Macaca fascicularis Atlastin GTPase 3 (ATL3)

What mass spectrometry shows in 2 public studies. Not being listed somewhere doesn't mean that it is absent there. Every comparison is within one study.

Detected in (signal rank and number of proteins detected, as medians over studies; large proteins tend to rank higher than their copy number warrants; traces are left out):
- spinal cord | no. 600 of 5200 (1 study)
- liver | no. 970 of 4300 (1 study)
- cerebral cortex | no. 1300 of 5300 (1 study)